== Drosophila melanogaster CG2852 – Peptidyl-prolyl cis-trans isomerase ==

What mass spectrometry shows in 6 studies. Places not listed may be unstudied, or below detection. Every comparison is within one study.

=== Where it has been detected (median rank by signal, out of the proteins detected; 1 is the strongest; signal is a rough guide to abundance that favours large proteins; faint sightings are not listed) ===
• male accessory gland | rank 75 of 1500 (1 study)
• S2R+ cells | rank 190 of 4200 (1 study)
• female reproductive tract | rank 160 of 1700 (1 study)
• whole body | rank 390 of 3100 (1 study)
• trachea | rank 190 of 700 (1 study)
• midgut | rank 520 of 1400 (1 study)

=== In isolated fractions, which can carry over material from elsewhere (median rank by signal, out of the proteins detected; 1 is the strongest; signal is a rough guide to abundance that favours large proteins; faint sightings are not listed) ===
• S2 cells, lipid droplets | rank 180 of 4100 (1 study)

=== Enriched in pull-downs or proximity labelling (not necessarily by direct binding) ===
• Golgi Mgat2-TurboID vs cytosolic V5-TurboID labeling [NeutrAvidin pull-downs of biotinylated proteins from fat body of Drosophila melanogaster larvae 6 h after wing imaginal disc ablation]: quantified only in Golgi Mgat2-TurboID (n=3)
• ER BirA*G3-ER vs cytosolic V5-TurboID labeling [NeutrAvidin pull-downs of biotinylated proteins from fat body of Drosophila melanogaster larvae 6 h after wing imaginal disc ablation]: quantified only in ER BirA*G3 (n=3)
• Golgi Mgat2-TurboID vs lacZ without TurboID [NeutrAvidin pull-downs of biotinylated proteins from fat body of Drosophila melanogaster larvae 6 h after wing imaginal disc ablation]: quantified only in Golgi Mgat2-TurboID (n=3)
• Golgi Mgat2-TurboID vs lacZ without TurboID [NeutrAvidin pull-downs of biotinylated proteins from fat body of non-ablated Drosophila melanogaster larvae, sampled at the 0 h time point]: quantified only in Golgi Mgat2-TurboID (n=3)